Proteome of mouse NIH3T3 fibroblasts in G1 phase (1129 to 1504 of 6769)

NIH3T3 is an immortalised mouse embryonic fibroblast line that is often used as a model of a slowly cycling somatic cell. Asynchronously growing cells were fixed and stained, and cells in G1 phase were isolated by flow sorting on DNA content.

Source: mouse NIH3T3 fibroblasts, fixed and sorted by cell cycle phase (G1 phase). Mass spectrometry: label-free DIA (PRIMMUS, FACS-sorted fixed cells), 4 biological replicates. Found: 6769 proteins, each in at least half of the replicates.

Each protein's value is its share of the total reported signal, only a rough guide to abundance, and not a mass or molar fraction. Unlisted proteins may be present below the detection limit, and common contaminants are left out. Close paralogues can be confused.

{"Gene": "Tubg1", "Share (ppm)": 120, "Found in": "4/4"}
{"Gene": "Ube2c", "Share (ppm)": 120, "Found in": "4/4"}
{"Gene": "Samm50", "Share (ppm)": 120, "Found in": "4/4"}
{"Gene": "Mtx1", "Share (ppm)": 120, "Found in": "4/4"}
{"Gene": "Uchl5", "Share (ppm)": 120, "Found in": "4/4"}
{"Gene": "Snx2", "Share (ppm)": 120, "Found in": "4/4"}
{"Gene": "Lamb1", "Share (ppm)": 120, "Found in": "4/4"}
{"Gene": "Sf3b4", "Share (ppm)": 120, "Found in": "4/4"}
{"Gene": "Cops2", "Share (ppm)": 120, "Found in": "4/4"}
{"Gene": "Hikeshi", "Share (ppm)": 120, "Found in": "4/4"}
{"Gene": "Wdr43", "Share (ppm)": 120, "Found in": "4/4"}
{"Gene": "Nes", "Share (ppm)": 120, "Found in": "4/4"}
{"Gene": "Prkar1a", "Share (ppm)": 120, "Found in": "4/4"}
{"Gene": "Cops8", "Share (ppm)": 120, "Found in": "4/4"}
{"Gene": "Galk1", "Share (ppm)": 120, "Found in": "4/4"}
{"Gene": "Ilk", "Share (ppm)": 120, "Found in": "4/4"}
{"Gene": "Smu1", "Share (ppm)": 120, "Found in": "4/4"}
{"Gene": "Vps29", "Share (ppm)": 120, "Found in": "4/4"}
{"Gene": "Ppp1cc", "Share (ppm)": 120, "Found in": "4/4"}
{"Gene": "Cluh", "Share (ppm)": 110, "Found in": "4/4"}
{"Gene": "Fdx1", "Share (ppm)": 110, "Found in": "4/4"}
{"Gene": "Map7d1", "Share (ppm)": 110, "Found in": "4/4"}
{"Gene": "Rrp12", "Share (ppm)": 110, "Found in": "4/4"}
{"Gene": "Gna11", "Share (ppm)": 110, "Found in": "4/4"}
{"Gene": "Ubqln1", "Share (ppm)": 110, "Found in": "4/4"}
{"Gene": "Myadm", "Share (ppm)": 110, "Found in": "4/4"}
{"Gene": "Lnpep", "Share (ppm)": 110, "Found in": "4/4"}
{"Gene": "Lamp1", "Share (ppm)": 110, "Found in": "4/4"}
{"Gene": "Ddah2", "Share (ppm)": 110, "Found in": "4/4"}
{"Gene": "Dnm2", "Share (ppm)": 110, "Found in": "4/4"}
{"Gene": "Smchd1", "Share (ppm)": 110, "Found in": "4/4"}
{"Gene": "Trappc3", "Share (ppm)": 110, "Found in": "4/4"}
{"Gene": "Nup62", "Share (ppm)": 110, "Found in": "4/4"}
{"Gene": "Csnk2a1", "Share (ppm)": 110, "Found in": "4/4"}
{"Gene": "Scpep1", "Share (ppm)": 110, "Found in": "4/4"}
{"Gene": "Slk", "Share (ppm)": 110, "Found in": "4/4"}
{"Gene": "Hp1bp3", "Share (ppm)": 110, "Found in": "4/4"}
{"Gene": "Ythdf3", "Share (ppm)": 110, "Found in": "4/4"}
{"Gene": "Hk1", "Share (ppm)": 110, "Found in": "4/4"}
{"Gene": "Akap12", "Share (ppm)": 110, "Found in": "4/4"}
{"Gene": "Ivd", "Share (ppm)": 110, "Found in": "4/4"}
{"Gene": "Clint1", "Share (ppm)": 110, "Found in": "4/4"}
{"Gene": "Pnpt1", "Share (ppm)": 110, "Found in": "4/4"}
{"Gene": "Smarcc1", "Share (ppm)": 110, "Found in": "4/4"}
{"Gene": "Aifm1", "Share (ppm)": 110, "Found in": "4/4"}
{"Gene": "Ubl4a", "Share (ppm)": 110, "Found in": "4/4"}
{"Gene": "Pura", "Share (ppm)": 110, "Found in": "4/4"}
{"Gene": "Brox", "Share (ppm)": 110, "Found in": "4/4"}
{"Gene": "Nptn", "Share (ppm)": 110, "Found in": "4/4"}
{"Gene": "Eps8", "Share (ppm)": 110, "Found in": "4/4"}
{"Gene": "Dock10", "Share (ppm)": 110, "Found in": "4/4"}
{"Gene": "Dr1", "Share (ppm)": 110, "Found in": "4/4"}
{"Gene": "Aimp2", "Share (ppm)": 110, "Found in": "4/4"}
{"Gene": "Nup98", "Share (ppm)": 110, "Found in": "4/4"}
{"Gene": "Ociad1", "Share (ppm)": 110, "Found in": "4/4"}
{"Gene": "Sugt1", "Share (ppm)": 110, "Found in": "4/4"}
{"Gene": "Ckap5", "Share (ppm)": 110, "Found in": "4/4"}
{"Gene": "Glg1", "Share (ppm)": 110, "Found in": "4/4"}
{"Gene": "Wdr3", "Share (ppm)": 110, "Found in": "4/4"}
{"Gene": "Tomm40", "Share (ppm)": 110, "Found in": "4/4"}
{"Gene": "Tfrc", "Share (ppm)": 110, "Found in": "4/4"}
{"Gene": "Slc25a12", "Share (ppm)": 110, "Found in": "4/4"}
{"Gene": "Cdk7", "Share (ppm)": 110, "Found in": "4/4"}
{"Gene": "Snx9", "Share (ppm)": 110, "Found in": "4/4"}
{"Gene": "Qars1", "Share (ppm)": 110, "Found in": "4/4"}
{"Gene": "Gsr", "Share (ppm)": 110, "Found in": "4/4"}
{"Gene": "Sec11a", "Share (ppm)": 110, "Found in": "4/4"}
{"Gene": "Gaa", "Share (ppm)": 110, "Found in": "4/4"}
{"Gene": "Pdlim2", "Share (ppm)": 110, "Found in": "4/4"}
{"Gene": "Ugp2", "Share (ppm)": 110, "Found in": "4/4"}
{"Gene": "Cdc42", "Share (ppm)": 110, "Found in": "4/4"}
{"Gene": "H2-D1", "Share (ppm)": 110, "Found in": "4/4"}
{"Gene": "Sdhb", "Share (ppm)": 110, "Found in": "4/4"}
{"Gene": "Smc1a", "Share (ppm)": 110, "Found in": "4/4"}
{"Gene": "Parp1", "Share (ppm)": 110, "Found in": "4/4"}
{"Gene": "Ufc1", "Share (ppm)": 110, "Found in": "4/4"}
{"Gene": "Ifitm2", "Share (ppm)": 110, "Found in": "4/4"}
{"Gene": "Pc", "Share (ppm)": 110, "Found in": "4/4"}
{"Gene": "Polr2a", "Share (ppm)": 110, "Found in": "4/4"}
{"Gene": "Denr", "Share (ppm)": 110, "Found in": "4/4"}
{"Gene": "Prrc2a", "Share (ppm)": 110, "Found in": "4/4"}
{"Gene": "Cdk4", "Share (ppm)": 110, "Found in": "4/4"}
{"Gene": "Tmx3", "Share (ppm)": 110, "Found in": "4/4"}
{"Gene": "Xpo5", "Share (ppm)": 110, "Found in": "4/4"}
{"Gene": "Elp1", "Share (ppm)": 110, "Found in": "4/4"}
{"Gene": "Ubfd1", "Share (ppm)": 110, "Found in": "4/4"}
{"Gene": "Edc4", "Share (ppm)": 110, "Found in": "4/4"}
{"Gene": "Tomm22", "Share (ppm)": 110, "Found in": "4/4"}
{"Gene": "Nampt", "Share (ppm)": 110, "Found in": "4/4"}
{"Gene": "Chmp3", "Share (ppm)": 110, "Found in": "4/4"}
{"Gene": "Oxsr1", "Share (ppm)": 110, "Found in": "4/4"}
{"Gene": "Ncbp1", "Share (ppm)": 110, "Found in": "4/4"}
{"Gene": "Lin7c", "Share (ppm)": 110, "Found in": "4/4"}
{"Gene": "Nans", "Share (ppm)": 110, "Found in": "4/4"}
{"Gene": "Chmp4b", "Share (ppm)": 110, "Found in": "4/4"}
{"Gene": "Pmpcb", "Share (ppm)": 110, "Found in": "4/4"}
{"Gene": "Ndufs1", "Share (ppm)": 110, "Found in": "4/4"}
{"Gene": "Nt5c", "Share (ppm)": 110, "Found in": "4/4"}
{"Gene": "Acaa2", "Share (ppm)": 110, "Found in": "4/4"}
{"Gene": "Tm9sf3", "Share (ppm)": 110, "Found in": "4/4"}
{"Gene": "Suclg1", "Share (ppm)": 110, "Found in": "4/4"}
{"Gene": "Uqcr10", "Share (ppm)": 110, "Found in": "4/4"}
{"Gene": "G3bp2", "Share (ppm)": 110, "Found in": "4/4"}
{"Gene": "Sgta", "Share (ppm)": 110, "Found in": "4/4"}
{"Gene": "Acadvl", "Share (ppm)": 110, "Found in": "4/4"}
{"Gene": "Actl6a", "Share (ppm)": 110, "Found in": "4/4"}
{"Gene": "Col6a2", "Share (ppm)": 110, "Found in": "4/4"}
{"Gene": "Ankrd17", "Share (ppm)": 110, "Found in": "4/4"}
{"Gene": "Camk2g", "Share (ppm)": 110, "Found in": "4/4"}
{"Gene": "Me1", "Share (ppm)": 110, "Found in": "4/4"}
{"Gene": "Hprt1", "Share (ppm)": 110, "Found in": "4/4"}
{"Gene": "Col6a1", "Share (ppm)": 110, "Found in": "4/4"}
{"Gene": "Son", "Share (ppm)": 110, "Found in": "4/4"}
{"Gene": "Dpysl3", "Share (ppm)": 110, "Found in": "4/4"}
{"Gene": "Rrs1", "Share (ppm)": 110, "Found in": "4/4"}
{"Gene": "Tbc1d20", "Share (ppm)": 110, "Found in": "4/4"}
{"Gene": "Ak3", "Share (ppm)": 110, "Found in": "4/4"}
{"Gene": "Txndc9", "Share (ppm)": 110, "Found in": "4/4"}
{"Gene": "Hpcal1", "Share (ppm)": 100, "Found in": "4/4"}
{"Gene": "Pdk3", "Share (ppm)": 100, "Found in": "4/4"}
{"Gene": "Hsd17b4", "Share (ppm)": 100, "Found in": "4/4"}
{"Gene": "Rnf213", "Share (ppm)": 100, "Found in": "4/4"}
{"Gene": "Map3k3", "Share (ppm)": 100, "Found in": "4/4"}
{"Gene": "Osbpl8", "Share (ppm)": 100, "Found in": "4/4"}
{"Gene": "Jpt2", "Share (ppm)": 100, "Found in": "4/4"}
{"Gene": "Cyrib", "Share (ppm)": 100, "Found in": "4/4"}
{"Gene": "Cpne3", "Share (ppm)": 100, "Found in": "4/4"}
{"Gene": "Xdh", "Share (ppm)": 100, "Found in": "4/4"}
{"Gene": "Sfxn1", "Share (ppm)": 100, "Found in": "4/4"}
{"Gene": "Dnttip2", "Share (ppm)": 100, "Found in": "4/4"}
{"Gene": "Tbcb", "Share (ppm)": 100, "Found in": "4/4"}
{"Gene": "Clip2", "Share (ppm)": 100, "Found in": "4/4"}
{"Gene": "Fis1", "Share (ppm)": 100, "Found in": "4/4"}
{"Gene": "Acaa1a", "Share (ppm)": 100, "Found in": "4/4"}
{"Gene": "Ttn", "Share (ppm)": 100, "Found in": "4/4"}
{"Gene": "Dbi", "Share (ppm)": 100, "Found in": "4/4"}
{"Gene": "Mycbp", "Share (ppm)": 100, "Found in": "4/4"}
{"Gene": "Zranb2", "Share (ppm)": 100, "Found in": "4/4"}
{"Gene": "Rbms2", "Share (ppm)": 100, "Found in": "4/4"}
{"Gene": "Slirp", "Share (ppm)": 100, "Found in": "4/4"}
{"Gene": "Ampd2", "Share (ppm)": 100, "Found in": "4/4"}
{"Gene": "Blvrb", "Share (ppm)": 100, "Found in": "4/4"}
{"Gene": "Tcof1", "Share (ppm)": 100, "Found in": "4/4"}
{"Gene": "Lta4h", "Share (ppm)": 100, "Found in": "4/4"}
{"Gene": "Mrps10", "Share (ppm)": 100, "Found in": "4/4"}
{"Gene": "Ddx18", "Share (ppm)": 100, "Found in": "4/4"}
{"Gene": "Sqstm1", "Share (ppm)": 100, "Found in": "4/4"}
{"Gene": "Swi5", "Share (ppm)": 100, "Found in": "4/4"}
{"Gene": "Dtymk", "Share (ppm)": 100, "Found in": "4/4"}
{"Gene": "Rab21", "Share (ppm)": 100, "Found in": "4/4"}
{"Gene": "Galk2", "Share (ppm)": 100, "Found in": "4/4"}
{"Gene": "Ncstn", "Share (ppm)": 100, "Found in": "4/4"}
{"Gene": "Vps25", "Share (ppm)": 100, "Found in": "4/4"}
{"Gene": "Aldh1l2", "Share (ppm)": 100, "Found in": "4/4"}
{"Gene": "Gtpbp1", "Share (ppm)": 100, "Found in": "4/4"}
{"Gene": "Wdr46", "Share (ppm)": 100, "Found in": "4/4"}
{"Gene": "Znrd2", "Share (ppm)": 100, "Found in": "4/4"}
{"Gene": "Cstf2", "Share (ppm)": 100, "Found in": "4/4"}
{"Gene": "Cul1", "Share (ppm)": 100, "Found in": "4/4"}
{"Gene": "Msh2", "Share (ppm)": 100, "Found in": "4/4"}
{"Gene": "Sae1", "Share (ppm)": 100, "Found in": "4/4"}
{"Gene": "Mtrex", "Share (ppm)": 100, "Found in": "4/4"}
{"Gene": "Scp2", "Share (ppm)": 100, "Found in": "4/4"}
{"Gene": "Tomm5", "Share (ppm)": 100, "Found in": "4/4"}
{"Gene": "Gtpbp4", "Share (ppm)": 100, "Found in": "4/4"}
{"Gene": "Ubr4", "Share (ppm)": 100, "Found in": "4/4"}
{"Gene": "Rad21", "Share (ppm)": 100, "Found in": "4/4"}
{"Gene": "Mlkl", "Share (ppm)": 100, "Found in": "4/4"}
{"Gene": "Ppat", "Share (ppm)": 100, "Found in": "4/4"}
{"Gene": "Xrn2", "Share (ppm)": 99, "Found in": "4/4"}
{"Gene": "Ermp1", "Share (ppm)": 99, "Found in": "4/4"}
{"Gene": "Metap1", "Share (ppm)": 99, "Found in": "4/4"}
{"Gene": "Lig1", "Share (ppm)": 99, "Found in": "4/4"}
{"Gene": "Gatad2b", "Share (ppm)": 99, "Found in": "4/4"}
{"Gene": "Emd", "Share (ppm)": 99, "Found in": "4/4"}
{"Gene": "Kpna4", "Share (ppm)": 99, "Found in": "4/4"}
{"Gene": "Tet1", "Share (ppm)": 99, "Found in": "4/4"}
{"Gene": "Smc2", "Share (ppm)": 99, "Found in": "4/4"}
{"Gene": "Lsm3", "Share (ppm)": 99, "Found in": "4/4"}
{"Gene": "Atp1b3", "Share (ppm)": 99, "Found in": "4/4"}
{"Gene": "Cat", "Share (ppm)": 99, "Found in": "4/4"}
{"Gene": "Ubr2", "Share (ppm)": 99, "Found in": "4/4"}
{"Gene": "Asph", "Share (ppm)": 99, "Found in": "4/4"}
{"Gene": "Acaca", "Share (ppm)": 99, "Found in": "4/4"}
{"Gene": "Faf2", "Share (ppm)": 99, "Found in": "4/4"}
{"Gene": "Vamp8", "Share (ppm)": 99, "Found in": "4/4"}
{"Gene": "Cct6b", "Share (ppm)": 98, "Found in": "4/4"}
{"Gene": "Kif21a", "Share (ppm)": 98, "Found in": "4/4"}
{"Gene": "Cops3", "Share (ppm)": 98, "Found in": "4/4"}
{"Gene": "Rrp9", "Share (ppm)": 98, "Found in": "4/4"}
{"Gene": "Nudcd2", "Share (ppm)": 98, "Found in": "4/4"}
{"Gene": "Sf3b6", "Share (ppm)": 98, "Found in": "4/4"}
{"Gene": "Tle3", "Share (ppm)": 98, "Found in": "4/4"}
{"Gene": "Pspc1", "Share (ppm)": 98, "Found in": "4/4"}
{"Gene": "Prps2", "Share (ppm)": 98, "Found in": "4/4"}
{"Gene": "Twf1", "Share (ppm)": 98, "Found in": "4/4"}
{"Gene": "Fip1l1", "Share (ppm)": 98, "Found in": "4/4"}
{"Gene": "Nutf2", "Share (ppm)": 98, "Found in": "4/4"}
{"Gene": "Arhgap1", "Share (ppm)": 98, "Found in": "4/4"}
{"Gene": "Srrm1", "Share (ppm)": 98, "Found in": "4/4"}
{"Gene": "Ranbp2", "Share (ppm)": 98, "Found in": "4/4"}
{"Gene": "Ndufb11", "Share (ppm)": 98, "Found in": "4/4"}
{"Gene": "Hmgn1", "Share (ppm)": 98, "Found in": "4/4"}
{"Gene": "Prmt5", "Share (ppm)": 97, "Found in": "4/4"}
{"Gene": "Adsl", "Share (ppm)": 97, "Found in": "4/4"}
{"Gene": "Cul3", "Share (ppm)": 97, "Found in": "4/4"}
{"Gene": "Rps29", "Share (ppm)": 97, "Found in": "4/4"}
{"Gene": "Afdn", "Share (ppm)": 97, "Found in": "4/4"}
{"Gene": "Eif2b4", "Share (ppm)": 97, "Found in": "4/4"}
{"Gene": "Nipsnap3b", "Share (ppm)": 97, "Found in": "4/4"}
{"Gene": "Pakap", "Share (ppm)": 97, "Found in": "4/4"}
{"Gene": "Pcnp", "Share (ppm)": 97, "Found in": "4/4"}
{"Gene": "Mrto4", "Share (ppm)": 97, "Found in": "4/4"}
{"Gene": "Col5a2", "Share (ppm)": 97, "Found in": "4/4"}
{"Gene": "Eps15", "Share (ppm)": 97, "Found in": "4/4"}
{"Gene": "Nmral1", "Share (ppm)": 97, "Found in": "4/4"}
{"Gene": "Tfip11", "Share (ppm)": 97, "Found in": "4/4"}
{"Gene": "Rpa2", "Share (ppm)": 97, "Found in": "4/4"}
{"Gene": "Acot9", "Share (ppm)": 97, "Found in": "4/4"}
{"Gene": "Atp6v1f", "Share (ppm)": 97, "Found in": "4/4"}
{"Gene": "Ezr", "Share (ppm)": 96, "Found in": "4/4"}
{"Gene": "Rnmt", "Share (ppm)": 96, "Found in": "4/4"}
{"Gene": "Ythdf1", "Share (ppm)": 96, "Found in": "4/4"}
{"Gene": "Dctn3", "Share (ppm)": 96, "Found in": "4/4"}
{"Gene": "Ykt6", "Share (ppm)": 96, "Found in": "4/4"}
{"Gene": "Lamtor3", "Share (ppm)": 96, "Found in": "4/4"}
{"Gene": "Manf", "Share (ppm)": 96, "Found in": "4/4"}
{"Gene": "Isg15", "Share (ppm)": 96, "Found in": "4/4"}
{"Gene": "Cthrc1", "Share (ppm)": 96, "Found in": "4/4"}
{"Gene": "Ddx46", "Share (ppm)": 96, "Found in": "4/4"}
{"Gene": "Grb10", "Share (ppm)": 96, "Found in": "4/4"}
{"Gene": "Cast", "Share (ppm)": 96, "Found in": "4/4"}
{"Gene": "Arpc5l", "Share (ppm)": 96, "Found in": "4/4"}
{"Gene": "Hexim1", "Share (ppm)": 96, "Found in": "4/4"}
{"Gene": "Larp7", "Share (ppm)": 96, "Found in": "4/4"}
{"Gene": "Abi1", "Share (ppm)": 96, "Found in": "4/4"}
{"Gene": "Raver1", "Share (ppm)": 96, "Found in": "4/4"}
{"Gene": "Vrk1", "Share (ppm)": 96, "Found in": "4/4"}
{"Gene": "Aco1", "Share (ppm)": 95, "Found in": "4/4"}
{"Gene": "Itga5", "Share (ppm)": 95, "Found in": "4/4"}
{"Gene": "Prpf40a", "Share (ppm)": 95, "Found in": "4/4"}
{"Gene": "Tjp1", "Share (ppm)": 95, "Found in": "4/4"}
{"Gene": "Prkar2a", "Share (ppm)": 95, "Found in": "4/4"}
{"Gene": "Mov10", "Share (ppm)": 95, "Found in": "4/4"}
{"Gene": "Ctps2", "Share (ppm)": 95, "Found in": "4/4"}
{"Gene": "Dnm1", "Share (ppm)": 95, "Found in": "4/4"}
{"Gene": "Galnt2", "Share (ppm)": 95, "Found in": "4/4"}
{"Gene": "Pnn", "Share (ppm)": 95, "Found in": "4/4"}
{"Gene": "Tfam", "Share (ppm)": 95, "Found in": "4/4"}
{"Gene": "Ptgr1", "Share (ppm)": 95, "Found in": "4/4"}
{"Gene": "Tmem33", "Share (ppm)": 94, "Found in": "4/4"}
{"Gene": "Msh6", "Share (ppm)": 94, "Found in": "4/4"}
{"Gene": "Snx27", "Share (ppm)": 94, "Found in": "4/4"}
{"Gene": "Crk", "Share (ppm)": 94, "Found in": "4/4"}
{"Gene": "Rpe", "Share (ppm)": 94, "Found in": "4/4"}
{"Gene": "Shc1", "Share (ppm)": 94, "Found in": "4/4"}
{"Gene": "Ppic", "Share (ppm)": 94, "Found in": "4/4"}
{"Gene": "Sec23a", "Share (ppm)": 94, "Found in": "4/4"}
{"Gene": "Usp39", "Share (ppm)": 94, "Found in": "4/4"}
{"Gene": "Stub1", "Share (ppm)": 94, "Found in": "4/4"}
{"Gene": "Nomo1", "Share (ppm)": 94, "Found in": "4/4"}
{"Gene": "Lypla1", "Share (ppm)": 94, "Found in": "4/4"}
{"Gene": "Dnajc9", "Share (ppm)": 94, "Found in": "4/4"}
{"Gene": "Pgm1", "Share (ppm)": 94, "Found in": "4/4"}
{"Gene": "Cdk2", "Share (ppm)": 94, "Found in": "4/4"}
{"Gene": "Eml4", "Share (ppm)": 94, "Found in": "4/4"}
{"Gene": "Pygb", "Share (ppm)": 94, "Found in": "4/4"}
{"Gene": "Rbfox2", "Share (ppm)": 94, "Found in": "4/4"}
{"Gene": "Heatr3", "Share (ppm)": 93, "Found in": "4/4"}
{"Gene": "Ehbp1l1", "Share (ppm)": 93, "Found in": "4/4"}
{"Gene": "Rbm17", "Share (ppm)": 93, "Found in": "4/4"}
{"Gene": "Map2k3", "Share (ppm)": 93, "Found in": "4/4"}
{"Gene": "Numa1", "Share (ppm)": 93, "Found in": "4/4"}
{"Gene": "Ssr4", "Share (ppm)": 93, "Found in": "4/4"}
{"Gene": "Prkar2b", "Share (ppm)": 93, "Found in": "4/4"}
{"Gene": "Cwc15", "Share (ppm)": 93, "Found in": "4/4"}
{"Gene": "Gnl3", "Share (ppm)": 93, "Found in": "4/4"}
{"Gene": "Ppp1r12a", "Share (ppm)": 93, "Found in": "4/4"}
{"Gene": "Pitpnb", "Share (ppm)": 93, "Found in": "4/4"}
{"Gene": "Rras2", "Share (ppm)": 93, "Found in": "4/4"}
{"Gene": "Srprb", "Share (ppm)": 93, "Found in": "4/4"}
{"Gene": "Cbr2", "Share (ppm)": 93, "Found in": "4/4"}
{"Gene": "Smarca4", "Share (ppm)": 92, "Found in": "4/4"}
{"Gene": "Fmr1", "Share (ppm)": 92, "Found in": "4/4"}
{"Gene": "Usp47", "Share (ppm)": 92, "Found in": "4/4"}
{"Gene": "Nrdc", "Share (ppm)": 92, "Found in": "4/4"}
{"Gene": "Leo1", "Share (ppm)": 92, "Found in": "4/4"}
{"Gene": "Ctnna1", "Share (ppm)": 92, "Found in": "4/4"}
{"Gene": "Pkn2", "Share (ppm)": 92, "Found in": "4/4"}
{"Gene": "Fhl3", "Share (ppm)": 92, "Found in": "4/4"}
{"Gene": "Vapb", "Share (ppm)": 91, "Found in": "4/4"}
{"Gene": "Gtf2f1", "Share (ppm)": 91, "Found in": "4/4"}
{"Gene": "Impa1", "Share (ppm)": 91, "Found in": "4/4"}
{"Gene": "Gng5", "Share (ppm)": 91, "Found in": "4/4"}
{"Gene": "Ap1g1", "Share (ppm)": 91, "Found in": "4/4"}
{"Gene": "Pcmt1", "Share (ppm)": 91, "Found in": "4/4"}
{"Gene": "Faf1", "Share (ppm)": 91, "Found in": "4/4"}
{"Gene": "Tspo", "Share (ppm)": 91, "Found in": "4/4"}
{"Gene": "Gar1", "Share (ppm)": 91, "Found in": "4/4"}
{"Gene": "Bop1", "Share (ppm)": 91, "Found in": "4/4"}
{"Gene": "Srp68", "Share (ppm)": 91, "Found in": "4/4"}
{"Gene": "Gsk3b", "Share (ppm)": 91, "Found in": "4/4"}
{"Gene": "Ubap2", "Share (ppm)": 91, "Found in": "4/4"}
{"Gene": "Vbp1", "Share (ppm)": 90, "Found in": "4/4"}
{"Gene": "Nt5c2", "Share (ppm)": 90, "Found in": "4/4"}
{"Gene": "Luc7l3", "Share (ppm)": 90, "Found in": "4/4"}
{"Gene": "Fkbp5", "Share (ppm)": 90, "Found in": "4/4"}
{"Gene": "Anxa11", "Share (ppm)": 90, "Found in": "4/4"}
{"Gene": "Sart3", "Share (ppm)": 90, "Found in": "4/4"}
{"Gene": "Vasp", "Share (ppm)": 90, "Found in": "4/4"}
{"Gene": "Rfc5", "Share (ppm)": 90, "Found in": "4/4"}
{"Gene": "Dhrs4", "Share (ppm)": 90, "Found in": "4/4"}
{"Gene": "Ttll12", "Share (ppm)": 90, "Found in": "4/4"}
{"Gene": "Ftsj3", "Share (ppm)": 90, "Found in": "4/4"}
{"Gene": "Sec23ip", "Share (ppm)": 90, "Found in": "4/4"}
{"Gene": "Cdc42ep1", "Share (ppm)": 89, "Found in": "4/4"}
{"Gene": "Skic2", "Share (ppm)": 89, "Found in": "4/4"}
{"Gene": "Cept1", "Share (ppm)": 89, "Found in": "4/4"}
{"Gene": "Gfus", "Share (ppm)": 89, "Found in": "4/4"}
{"Gene": "Rab33b", "Share (ppm)": 89, "Found in": "4/4"}
{"Gene": "Tor1aip1", "Share (ppm)": 89, "Found in": "4/4"}
{"Gene": "Timm50", "Share (ppm)": 89, "Found in": "4/4"}
{"Gene": "Macroh2a2", "Share (ppm)": 89, "Found in": "4/4"}
{"Gene": "Polr2d", "Share (ppm)": 89, "Found in": "4/4"}
{"Gene": "Itgav", "Share (ppm)": 89, "Found in": "4/4"}
{"Gene": "Ddah1", "Share (ppm)": 89, "Found in": "4/4"}
{"Gene": "Vps28", "Share (ppm)": 88, "Found in": "4/4"}
{"Gene": "Wdr82", "Share (ppm)": 88, "Found in": "4/4"}
{"Gene": "Ecpas", "Share (ppm)": 88, "Found in": "4/4"}
{"Gene": "Slc25a11", "Share (ppm)": 88, "Found in": "4/4"}
{"Gene": "Mtarc2", "Share (ppm)": 88, "Found in": "4/4"}
{"Gene": "Ssbp1", "Share (ppm)": 88, "Found in": "4/4"}
{"Gene": "Snrnp40", "Share (ppm)": 88, "Found in": "4/4"}
{"Gene": "Memo1", "Share (ppm)": 88, "Found in": "4/4"}
{"Gene": "Purb", "Share (ppm)": 88, "Found in": "4/4"}
{"Gene": "Uap1l1", "Share (ppm)": 88, "Found in": "4/4"}
{"Gene": "Comt", "Share (ppm)": 88, "Found in": "4/4"}
{"Gene": "Dnajc10", "Share (ppm)": 87, "Found in": "4/4"}
{"Gene": "Pdxdc1", "Share (ppm)": 87, "Found in": "4/4"}
{"Gene": "Ppil1", "Share (ppm)": 87, "Found in": "4/4"}
{"Gene": "Arglu1", "Share (ppm)": 87, "Found in": "4/4"}
{"Gene": "Pdcd6", "Share (ppm)": 87, "Found in": "4/4"}
{"Gene": "Nucks1", "Share (ppm)": 87, "Found in": "4/4"}
{"Gene": "Nenf", "Share (ppm)": 87, "Found in": "4/4"}
{"Gene": "Stk24", "Share (ppm)": 87, "Found in": "4/4"}
{"Gene": "Cyfip1", "Share (ppm)": 87, "Found in": "4/4"}
{"Gene": "Ublcp1", "Share (ppm)": 87, "Found in": "4/4"}
{"Gene": "Arpp19", "Share (ppm)": 86, "Found in": "4/4"}
{"Gene": "Snw1", "Share (ppm)": 86, "Found in": "4/4"}
{"Gene": "Rab8a", "Share (ppm)": 86, "Found in": "4/4"}
{"Gene": "FAM120A", "Share (ppm)": 86, "Found in": "4/4"}
{"Gene": "Rpa1", "Share (ppm)": 86, "Found in": "4/4"}
{"Gene": "Nufip2", "Share (ppm)": 86, "Found in": "4/4"}
{"Gene": "Nat10", "Share (ppm)": 86, "Found in": "4/4"}
{"Gene": "Spag7", "Share (ppm)": 86, "Found in": "4/4"}
{"Gene": "Ap1b1", "Share (ppm)": 86, "Found in": "4/4"}
{"Gene": "Cdk11b", "Share (ppm)": 86, "Found in": "4/4"}
{"Gene": "Gfm1", "Share (ppm)": 86, "Found in": "4/4"}
{"Gene": "Dpy30", "Share (ppm)": 86, "Found in": "4/4"}
{"Gene": "Atp6v1e1", "Share (ppm)": 86, "Found in": "4/4"}
{"Gene": "Eif3m", "Share (ppm)": 86, "Found in": "4/4"}
{"Gene": "Tmsb10", "Share (ppm)": 85, "Found in": "4/4"}
{"Gene": "Plin3", "Share (ppm)": 85, "Found in": "4/4"}
{"Gene": "Bub1", "Share (ppm)": 85, "Found in": "2/4"}
{"Gene": "Polr2e", "Share (ppm)": 85, "Found in": "4/4"}
{"Gene": "Naa25", "Share (ppm)": 85, "Found in": "4/4"}
{"Gene": "Idh1", "Share (ppm)": 85, "Found in": "4/4"}
{"Gene": "Ccar1", "Share (ppm)": 85, "Found in": "4/4"}
{"Gene": "Cfl2", "Share (ppm)": 85, "Found in": "4/4"}
{"Gene": "Bcat1", "Share (ppm)": 85, "Found in": "4/4"}
{"Gene": "Prpf6", "Share (ppm)": 85, "Found in": "4/4"}
{"Gene": "Ctsb", "Share (ppm)": 85, "Found in": "4/4"}
{"Gene": "Ilvbl", "Share (ppm)": 84, "Found in": "4/4"}
{"Gene": "Cstf3", "Share (ppm)": 84, "Found in": "4/4"}
{"Gene": "Far1", "Share (ppm)": 84, "Found in": "4/4"}
{"Gene": "Glo1", "Share (ppm)": 84, "Found in": "4/4"}